Title: plh1 (Phospholipid:diacylglycerol acyltransferase), Schizosaccharomyces pombe

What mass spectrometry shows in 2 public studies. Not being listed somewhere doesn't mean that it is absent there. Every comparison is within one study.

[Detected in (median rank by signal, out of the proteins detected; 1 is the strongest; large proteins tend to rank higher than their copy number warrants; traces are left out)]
* cultured cells: rank 2200 of 3600 (1 study)

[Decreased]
* phosphate-free medium for 12 h vs before starvation [Schizosaccharomyces pombe whole-cell lysates]: 1.3×
* phosphate-free medium for 24 h vs before starvation [Schizosaccharomyces pombe whole-cell lysates]: 1.6×